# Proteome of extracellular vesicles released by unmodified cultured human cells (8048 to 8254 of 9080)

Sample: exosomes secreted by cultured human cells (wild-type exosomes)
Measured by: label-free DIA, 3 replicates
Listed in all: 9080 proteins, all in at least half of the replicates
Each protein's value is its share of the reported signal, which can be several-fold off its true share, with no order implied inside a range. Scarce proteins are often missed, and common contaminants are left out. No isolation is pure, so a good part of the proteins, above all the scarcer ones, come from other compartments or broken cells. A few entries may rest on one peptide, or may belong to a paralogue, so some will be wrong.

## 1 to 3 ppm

| gene | protein id | known location |
| --- | --- | --- |
| ABCC10 | Q5T3U5 | cell membrane and basolateral cell membrane |
| ABHD11 | Q8NFV4 | mitochondrion |
| ABL1 | P00519 | cytoplasm and cytoskeleton |
| ADAMTSL3 | P82987 | secreted and extracellular space |
| AFG3L2 | Q9Y4W6 | mitochondrion |
| AK3 | Q9UIJ7 | mitochondrion |
| AK5 | Q9Y6K8 | cytoplasm |
| ALAS1 | P13196 | mitochondrion |
| ALDH1L2 | Q3SY69 | mitochondrion |
| ALPK1 | Q96QP1 | cytoplasm and cytosol |
| ANKRD13D | Q6ZTN6 | cell membrane and late endosome |
| AP1S3 | Q96PC3 | Golgi and cytoplasmic vesicle membrane |
| APOO | Q9BUR5 | mitochondrion and secreted |
| ARL16 | Q0P5N6 | cytoplasm |
| ASB13 | Q8WXK3 |  |
| ASB8 | Q9H765 | cytoplasm |
| ATP5MC2 | Q06055 | mitochondrion |
| AUP1 | Q9Y679 | endoplasmic reticulum and lipid droplet |
| B3GNT3 | Q9Y2A9 | Golgi |
| BACH2 | Q9BYV9 | cytoplasm and nucleus |
| BCAR3 | O75815 | cytoplasm and cell junction |
| BDNF | P23560 | secreted |
| BMP6 | P22004 | secreted |
| BNIP3 | Q12983 | mitochondrion |
| BRF2 | Q9HAW0 | nucleus |
| BST2 | Q10589 | Golgi and cell membrane |
| BTBD8 | Q5XKL5 | cell projection and axon |
| BTN3A2 | P78410 | cell membrane |
| C5orf34 | Q96MH7 |  |
| C8orf76 | Q96K31 |  |
| CARD8 | Q9Y2G2 | cytoplasm and nucleus |
| CBR4 | Q8N4T8 | mitochondrion |
| CDK5RAP1 | Q96SZ6 | mitochondrion |
| CEP164 | Q9UPV0 | cytoplasm and cytoskeleton |
| CEP68 | Q76N32 | cytoplasm and cytoskeleton |
| CFH | P08603 | secreted |
| CHD2 | O14647 | nucleus |
| CLCC1 | Q96S66 | endoplasmic reticulum |
| CLEC11A | Q9Y240 | cytoplasm and secreted |
| CLK4 | Q9HAZ1 | nucleus |
| CLPTM1L | Q96KA5 | endoplasmic reticulum |
| COX8A | P10176 | mitochondrion |
| CPEB4 | Q17RY0 | cytoplasm and cell projection |
| CRTC3 | Q6UUV7 | nucleus and cytoplasm |
| CRYAB | P02511 | cytoplasm and nucleus |
| CUEDC2 | Q9H467 | cytoplasm and nucleus |
| CYBC1 | Q9BQA9 | endoplasmic reticulum |
| DACT3 | Q96B18 |  |
| DCLRE1C | Q96SD1 | nucleus |
| DDIT4 | Q9NX09 | mitochondrion and cytoplasm |
| DDX28 | Q9NUL7 | nucleus and mitochondrion |
| DLL1 | O00548 | apical cell membrane and cell junction |
| DMAC2L | Q99766 | mitochondrion |
| EBI3 | Q14213 | secreted |
| EEF1AKMT4 | P0DPD7 |  |
| ELAC1 | Q9H777 | cytoplasm and cytosol |
| ENTREP3 | P81408 | membrane |
| EPAS1 | Q99814 | nucleus |
| ETS2 | P15036 | nucleus |
| FAHD2B | Q6P2I3 | mitochondrion |
| FAM168B | A1KXE4 | cytoplasm and perinuclear region |
| FBXO11 | Q86XK2 | nucleus and chromosome |
| FCF1 | Q9Y324 | nucleus and nucleolus |
| FGF8 | P55075 | secreted |
| FHOD3 | Q2V2M9 | cytoplasm and cytoskeleton |
| FOXP2 | O15409 | nucleus |
| FUNDC1 | Q8IVP5 | mitochondrion |
| G2E3 | Q7L622 | nucleus and nucleolus |
| GABRB3 | P28472 | postsynaptic cell membrane and cell membrane |
| GBP2 | P32456 | cytoplasmic vesicle membrane and Golgi |
| GNPTAB | Q3T906 | Golgi |
| GYPC | P04921 | cell membrane |
| HDHD3 | Q9BSH5 |  |
| HDHD5 | Q9BXW7 |  |
| HLA-DPB1 | P04440 | cell membrane and endoplasmic reticulum |
| ICAM1 | P05362 | membrane |
| ICE2 | Q659A1 | nucleus |
| IGSF1 | Q8N6C5 | membrane and secreted |
| IL17RC | Q8NAC3 | cell membrane |
| IL6R | P08887 | cell membrane and secreted |
| INHBA | P08476 | secreted |
| INS-IGF2/INS | F8WCM5 |  |
| IQCJ-SCHIP1/SCHIP1 | B3KU38 | cell projection and axon |
| ISOC2 | Q96AB3 | cytoplasm and nucleus |
| JADE3 | Q92613 |  |
| KANK2 | Q63ZY3 | cytoplasm and mitochondrion |
| KANSL2 | Q9H9L4 | nucleus and mitochondrion |
| KBTBD7 | Q8WVZ9 | cytoplasm and nucleus |
| KCTD2 | Q14681 |  |
| LACC1 | Q8IV20 | cytoplasm and nucleus |
| LIMD2 | Q9BT23 | cytoplasm and nucleus |
| LIN52 | Q52LA3 |  |
| LINGO3 | P0C6S8 | membrane |
| LOXL4 | Q96JB6 | secreted and extracellular space |
| LRP8 | Q14114 | cell membrane and secreted |
| LSM14A | Q8ND56 | cytoplasm and p-body |
| MAGEE1 | Q9HCI5 | cytoplasm and perinuclear region |
| MBOAT2 | Q6ZWT7 | endoplasmic reticulum |
| MBOAT7 | Q96N66 | endoplasmic reticulum |
| MCRIP1 | C9JLW8 | nucleus and cytoplasm |
| MECP2 | P51608 | nucleus |
| MIEN1 | Q9BRT3 | cytoplasm and cytosol |
| MKKS | Q9NPJ1 | cytoplasm and cytoskeleton |
| MOB3B | Q86TA1 |  |
| MPND | Q8N594 |  |
| MRPS31 | Q92665 | mitochondrion |
| MTBP | Q96DY7 |  |
| MTSS2 | Q765P7 | cytoplasm and cell projection |
| NCALD | P61601 |  |
| NDFIP2 | Q9NV92 | endosome membrane and Golgi |
| NDUFA8 | P51970 | mitochondrion |
| NIPSNAP3A | Q9UFN0 | cytoplasm and cytosol |
| NKD2 | Q969F2 | cell membrane and cytoplasm |
| NOMO1 | Q15155 | endoplasmic reticulum |
| NPHP4 | O75161 | cytoplasm and cytoskeleton |
| NR3C2 | P08235 | cytoplasm and nucleus |
| NR6A1 | Q15406 | nucleus |
| NRXN2 | Q9P2S2 | presynaptic cell membrane |
| NSD2 | O96028 | nucleus and chromosome |
| NTS | P30990 | secreted and cytoplasmic vesicle |
| NUCKS1 | Q9H1E3 | nucleus and chromosome |
| ODAD2 | Q5T2S8 | cytoplasm and cytoskeleton |
| PAFAH2 | Q99487 | cytoplasm and membrane |
| PCCB | P05166 | mitochondrion |
| PCDHB2 | Q9Y5E7 | cell membrane |
| PDZD11 | Q5EBL8 | secreted and cytoplasm |
| PGS1 | Q32NB8 | mitochondrion |
| PHC3 | Q8NDX5 | nucleus |
| PHF20 | Q9BVI0 | nucleus |
| PIGG | Q5H8A4 | endoplasmic reticulum |
| PIM2 | Q9P1W9 |  |
| PLEKHA2 | Q9HB19 | cytoplasm and cell membrane |
| PPFIA2 | O75334 | cytoplasm and cell surface |
| PXDC1 | Q5TGL8 |  |
| Q6ZTK2 | Q6ZTK2 |  |
| RAB11FIP3 | O75154 | endosome membrane and recycling endosome membrane |
| RAB9B | Q9NP90 | cell membrane and cytoplasmic vesicle |
| RBM24/RBM38 | Q9BX46 | nucleus and cytoplasm |
| RBMS2 | Q15434 | nucleus |
| RBMXL1 | Q96E39 | nucleus |
| REX1BD | Q96EN9 |  |
| RGMA | Q96B86 | cell membrane |
| RHOQ | P17081 | cytoplasm and cell membrane |
| RIMS4 | Q9H426 | synapse |
| RRP7A | Q9Y3A4 | nucleus and nucleolus |
| RYR1 | P21817 | sarcoplasmic reticulum membrane |
| SARS2 | Q9NP81 | mitochondrion |
| SELL | P14151 | cell membrane |
| SEMA7A | O75326 | cell membrane |
| SEZ6L | Q9BYH1 | endoplasmic reticulum |
| SFXN4 | Q6P4A7 | mitochondrion |
| SGSM1 | Q2NKQ1 | Golgi and cytoplasmic vesicle membrane |
| SIAH2 | O43255 | cytoplasm and nucleus |
| SIRT3 | Q9NTG7 | mitochondrion |
| SLC15A4 | Q8N697 | lysosome and endosome membrane |
| SLC35A1 | P78382 | Golgi |
| SLC35A5 | Q9BS91 | Golgi |
| SLC7A6 | Q92536 | cell membrane |
| SLC9A7 | Q96T83 | Golgi and recycling endosome membrane |
| SNAPC3 | Q92966 | nucleus |
| SPATC1L | Q9H0A9 | cytoplasm |
| SPIN1 | Q9Y657 | nucleus and nucleolus |
| SPRED2 | Q7Z698 | cell membrane and cytoplasmic vesicle |
| SSX2IP | Q9Y2D8 | cell junction and adherens junction |
| SYDE2 | Q5VT97 |  |
| SYN1 | P17600 | synapse and Golgi |
| SYPL2 | Q5VXT5 | membrane |
| TCTN2 | Q96GX1 | membrane and cytoplasm |
| TEAD4 | Q15561 | nucleus |
| TEX261 | Q6UWH6 | membrane |
| TFPI2 | P48307 | secreted |
| TIMM21 | Q9BVV7 | mitochondrion |
| TJAP1 | Q5JTD0 | Golgi and cell junction |
| TMC7 | Q7Z402 | membrane |
| TMED2 | Q15363 | cytoplasmic vesicle membrane and cytoplasmic vesicle |
| TMED3 | Q9Y3Q3 | endoplasmic reticulum and Golgi |
| TMEM126A | Q9H061 | mitochondrion |
| TMEM263 | Q8WUH6 | membrane |
| TMEM63C | Q9P1W3 | endoplasmic reticulum and cell membrane |
| TMEM79 | Q9BSE2 | lysosome and Golgi |
| TMX3 | Q96JJ7 | endoplasmic reticulum |
| TOMM7 | Q9P0U1 | mitochondrion |
| TTC7A | Q9ULT0 | cytoplasm and cell membrane |
| UBAP2 | Q5T6F2 | nucleus and chromosome |
| UBE2H | P62256 |  |
| UQCR10 | Q9UDW1 | mitochondrion |
| USP37 | Q86T82 | nucleus and chromosome |
| VAMP8 | Q9BV40 | lysosome and early endosome membrane |
| WDR46 | O15213 | nucleus and nucleolus |
| WDR83 | Q9BRX9 | cytoplasm and lysosome |
| WFS1 | O76024 | endoplasmic reticulum and cytoplasmic vesicle |
| ZC3H12A | Q5D1E8 | nucleus and cytoplasm |
| ZFC3H1 | O60293 | nucleus |
| ZFP36L1 | Q07352 | nucleus and cytoplasm |
| ZKSCAN8 | Q15776 | nucleus |
| ZMPSTE24 | O75844 | endoplasmic reticulum and nucleus |
| ZNF140 | P52738 | nucleus |
| ZNF146 | Q15072 | nucleus |
| ZNF189 | O75820 | nucleus |
| ZNF273 | Q14593 | nucleus |
| ZNF442 | Q9H7R0 | nucleus |
| ZNF445 | P59923 | nucleus |
| ZNF726 | A6NNF4 | nucleus |
| ZNF749 | O43361 | nucleus |
| ZNF845 | Q96IR2 | nucleus |
| ZNF865 | P0CJ78 | nucleus |
| ZSCAN25 | Q6NSZ9 | nucleus |